Title: ZDHHC20 hole-mutant versus wild-type probe labelling in human PANC-1 pancreatic cancer cells

S-acylation attaches long-chain fatty acids to cysteines and is carried out by the ZDHHC enzyme family. PANC-1 cells overexpressing wild-type ZDHHC20 or its Y181G 'hole' mutant were labelled with an alkyne-tagged 18-carbon fatty acid probe bearing a bulky 'bump' that fits the mutant's enlarged pocket. Labelled proteins were clicked to biotin and pulled down on neutravidin, so mutant-enriched proteins are candidate ZDHHC20 substrates.

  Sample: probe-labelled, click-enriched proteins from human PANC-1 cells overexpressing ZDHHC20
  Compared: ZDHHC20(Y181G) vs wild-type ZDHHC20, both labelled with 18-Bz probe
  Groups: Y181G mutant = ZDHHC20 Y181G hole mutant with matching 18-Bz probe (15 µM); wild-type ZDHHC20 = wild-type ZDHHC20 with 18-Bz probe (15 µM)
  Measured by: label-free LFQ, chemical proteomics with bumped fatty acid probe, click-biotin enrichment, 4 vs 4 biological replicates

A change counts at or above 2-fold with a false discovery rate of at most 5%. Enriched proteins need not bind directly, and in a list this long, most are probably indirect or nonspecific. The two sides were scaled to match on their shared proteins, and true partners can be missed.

Of 865 proteins compared, 125 were enriched.

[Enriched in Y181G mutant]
  COMT, Catechol O-methyltransferase  72-fold, 4/4 agree
  TMX2, Thioredoxin-related transmembrane protein 2  42-fold, 4/4 agree
  SUN1, SUN domain-containing protein 1  18-fold, 4/4 agree
  BCAP31, B-cell receptor-associated protein 31  15-fold, 4/4 agree
  ICAM5, Intercellular adhesion molecule 5  15-fold, 4/4 agree
  ZDHHC20, Palmitoyltransferase ZDHHC20  14-fold, 4/4 agree
  TAP1, Antigen peptide transporter 1  14-fold, 4/4 agree
  PTRH2, Peptidyl-tRNA hydrolase 2, mitochondrial  12-fold, 4/4 agree
  HMOX2, Heme oxygenase 2  9.4-fold, 4/4 agree
  CKAP4, Cytoskeleton-associated protein 4  8.6-fold, 4/4 agree
  CYB5B, Cytochrome b5 type B  8.3-fold, 4/4 agree
  VAMP3/VAMP2, Vesicle-associated membrane protein 3  8.1-fold, 4/4 agree
  SCAMP1, Secretory carrier-associated membrane protein 1  8.1-fold, 4/4 agree
  GPX8, Probable glutathione peroxidase 8  7.9-fold, 4/4 agree
  IFITM3/IFITM1/IFITM2, Interferon-induced transmembrane protein 3  7.7-fold, 4/4 agree
  ATL3, Atlastin-3  7-fold, 4/4 agree
  MYADM, Myeloid-associated differentiation marker  6.7-fold, 4/4 agree
  JUP, Junction plakoglobin  6.6-fold, 3/3 agree
  CD63, CD63 antigen  6.3-fold, 4/4 agree
  STX7, Syntaxin-7  6.2-fold, 4/4 agree
  SYNGR2, Synaptogyrin-2  5.6-fold, 4/4 agree
  SCAMP2, Secretory carrier-associated membrane protein 2  5.5-fold, 4/4 agree
  MTDH, Protein LYRIC  5.3-fold, 4/4 agree
  ADGRE5, Adhesion G protein-coupled receptor E5  5.2-fold, 4/4 agree
  ATP2A2, Sarcoplasmic/endoplasmic reticulum calcium ATPase 2  4.9-fold, 4/4 agree
  TM9SF4, Transmembrane 9 superfamily member 4  4.3-fold, 4/4 agree
  SEC61A1/SEC61A2, Protein transport protein Sec61 subunit alpha isoform 1  4.2-fold, 4/4 agree
  SURF4, Surfeit locus protein 4  4.1-fold, 4/4 agree
  PLP2, Proteolipid protein 2  4.1-fold, 4/4 agree
  LRRC59, Leucine-rich repeat-containing protein 59  4-fold, 4/4 agree
  TMEM14C, Transmembrane protein 14C  4-fold, 3/3 agree
  SCAMP3, Secretory carrier-associated membrane protein 3  3.9-fold, 4/4 agree
  VAMP5, Vesicle-associated membrane protein 5  3.7-fold, 4/4 agree
  TSPAN15, Tetraspanin-15  3.6-fold, 4/4 agree
  STT3A, Dolichyl-diphosphooligosaccharide--protein glycosyltransferase subunit STT3A  3.4-fold, 4/4 agree
  VAMP7, Vesicle-associated membrane protein 7  3.4-fold, 4/4 agree
  DAD1, Dolichyl-diphosphooligosaccharide--protein glycosyltransferase subunit DAD1  3.3-fold, 4/4 agree
  RDH11, Retinol dehydrogenase 11  3.3-fold, 4/4 agree
  DDOST, Dolichyl-diphosphooligosaccharide--protein glycosyltransferase 48 kDa subunit  3.3-fold, 4/4 agree
  SLC7A5, Large neutral amino acids transporter small subunit 1  3.3-fold, 4/4 agree
  FLOT2, Flotillin-2  3.2-fold, 4/4 agree
  SERINC1, Serine incorporator 1  3.2-fold, 4/4 agree
  SLCO4A1, Solute carrier organic anion transporter family member 4A1  3.1-fold, 4/4 agree
  HLA-C, HLA class I histocompatibility antigen, C alpha chain  3.1-fold, 4/4 agree
  HACD3, Very-long-chain (3R)-3-hydroxyacyl-CoA dehydratase 3  3-fold, 4/4 agree
  TMEM230, Transmembrane protein 230  3-fold, 4/4 agree
  SLC30A1, Proton-coupled zinc antiporter SLC30A1  3-fold, 4/4 agree
  RPL27, Large ribosomal subunit protein eL27  3-fold, 4/4 agree
  GPRC5A, Retinoic acid-induced protein 3  2.9-fold, 3/3 agree
  SCARB1, Scavenger receptor class B member 1  2.9-fold, 4/4 agree
  RPL37A, Large ribosomal subunit protein eL43  2.9-fold, 4/4 agree
  ELOVL1, Very long chain fatty acid elongase 1  2.8-fold, 4/4 agree
  SLC5A6, Sodium-dependent multivitamin transporter  2.7-fold, 4/4 agree
  LAMTOR1, Ragulator complex protein LAMTOR1  2.6-fold, 4/4 agree
  RRAS2, Ras-related protein R-Ras2  2.5-fold, 4/4 agree
  DERL1, Derlin-1  2.5-fold, 4/4 agree
  RPL22, Large ribosomal subunit protein eL22  2.5-fold, 4/4 agree
  RHBDD2, Rhomboid domain-containing protein 2  2.5-fold, 4/4 agree
  RFT1, Man(5)GlcNAc(2)-PP-dolichol translocation protein RFT1  2.4-fold, 4/4 agree
  GOLGA7, Golgin subfamily A member 7  2.4-fold, 4/4 agree
  CD151, CD151 antigen  2.4-fold, 4/4 agree
  B4GAT1, Beta-1,4-glucuronyltransferase 1  2.4-fold, 4/4 agree
  CLDN4, Claudin-4  2.3-fold, 4/4 agree
  TAP2, Antigen peptide transporter 2  2.3-fold, 4/4 agree
  SLC38A2, Sodium-coupled neutral amino acid symporter 2  2.3-fold, 4/4 agree
  DHCR7, 7-dehydrocholesterol reductase  2.2-fold, 4/4 agree
  RPL8, Large ribosomal subunit protein uL2  2.2-fold, 4/4 agree
  HM13, Signal peptide peptidase  2.2-fold, 4/4 agree
  DHCR24, Delta(24)-sterol reductase  2.2-fold, 2/2 agree
  PI4K2A, Phosphatidylinositol 4-kinase type 2-alpha  2.1-fold, 4/4 agree
  ATP5MK, ATP synthase F(0) complex subunit k, mitochondrial  2-fold, 4/4 agree
  KDELR1, ER lumen protein-retaining receptor 1  2-fold, 4/4 agree
  RAN, GTP-binding nuclear protein Ran  2-fold, 4/4 agree

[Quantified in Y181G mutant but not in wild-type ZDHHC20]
  SCAMP4, Secretory carrier-associated membrane protein 4  4/4 replicates
  CTDNEP1, CTD nuclear envelope phosphatase 1  4/4 replicates
  VMP1, Vacuole membrane protein 1  4/4 replicates
  M6PR, Cation-dependent mannose-6-phosphate receptor  4/4 replicates
  TMEM97, Sigma intracellular receptor 2  4/4 replicates
  SEC22B, Vesicle-trafficking protein SEC22b  4/4 replicates
  IKBIP, Inhibitor of nuclear factor kappa-B kinase-interacting protein  4/4 replicates
  ADAM10, Disintegrin and metalloproteinase domain-containing protein 10  4/4 replicates
  CAV2, Caveolin-2  4/4 replicates
  SLC1A5, Neutral amino acid transporter B(0)  4/4 replicates
  PVR, Poliovirus receptor  4/4 replicates
  ADGRG6, Adhesion G-protein coupled receptor G6  4/4 replicates
  MICAL2, [F-actin]-monooxygenase MICAL2  4/4 replicates
  ERGIC2, Endoplasmic reticulum-Golgi intermediate compartment protein 2  4/4 replicates
  TSPAN13/TSPAN31, Tetraspanin-13  4/4 replicates
  TMEM33, Transmembrane protein 33  4/4 replicates
  FITM2, Acyl-coenzyme A diphosphatase FITM2  4/4 replicates
  MPDU1, Mannose-P-dolichol utilization defect 1 protein  4/4 replicates
  ERGIC3, Endoplasmic reticulum-Golgi intermediate compartment protein 3  4/4 replicates
  ERGIC1, Endoplasmic reticulum-Golgi intermediate compartment protein 1  4/4 replicates
  TMEM41B, Transmembrane protein 41B  4/4 replicates
  C18orf32, UPF0729 protein C18orf32  4/4 replicates
  RAB35, Ras-related protein Rab-35  4/4 replicates
  VKORC1L1, Vitamin K epoxide reductase complex subunit 1-like protein 1  4/4 replicates
  STIM1, Stromal interaction molecule 1  4/4 replicates
  EI24, Etoposide-induced protein 2.4 homolog  4/4 replicates
  RAB18, Ras-related protein Rab-18  4/4 replicates
  STX8, Syntaxin-8  4/4 replicates
  SLC38A1, Sodium-coupled neutral amino acid symporter 1  4/4 replicates
  ECE1, Endothelin-converting enzyme 1  4/4 replicates
  SPINT2, Kunitz-type protease inhibitor 2  4/4 replicates
  CDKAL1, Threonylcarbamoyladenosine tRNA methylthiotransferase  4/4 replicates
  ITGB5, Integrin beta-5  4/4 replicates
  PDE3B, cGMP-inhibited 3',5'-cyclic phosphodiesterase 3B  4/4 replicates
  ENDOD1, Endonuclease domain-containing 1 protein  4/4 replicates
  VKORC1, Vitamin K epoxide reductase complex subunit 1  4/4 replicates
  ZMPSTE24, CAAX prenyl protease 1 homolog  4/4 replicates
  PSEN1, Presenilin-1  4/4 replicates
  ADPGK, ADP-dependent glucokinase  4/4 replicates
  MICB, MHC class I polypeptide-related sequence B  4/4 replicates
  TMEM222, Transmembrane protein 222  4/4 replicates
  SLC7A1, High affinity cationic amino acid transporter 1  4/4 replicates
  GALNT1, Polypeptide N-acetylgalactosaminyltransferase 1  4/4 replicates
  HMGB1/HMGB1P1, High mobility group protein B1  4/4 replicates
  CERS6, Ceramide synthase 6  4/4 replicates
  MREG, Melanoregulin  4/4 replicates
  STX10, Syntaxin-10  4/4 replicates
  F11R, Junctional adhesion molecule A  4/4 replicates
  TFAM, Transcription factor A, mitochondrial  4/4 replicates
  TAPBP, Tapasin  4/4 replicates
  FHL2, Four and a half LIM domains protein 2  4/4 replicates
  CLPTM1L, Lipid scramblase CLPTM1L  4/4 replicates

Several proteins recur as candidates in other cell lines, including COMT, TMX2, BCAP31, PTRH2, CKAP4 and GPX8. Known S-acylated membrane proteins such as IFITM3, CD63, CD151, STX7 and the SCAMPs are enriched. ZDHHC20 itself is strongly enriched, reflecting probe loading onto the mutant enzyme.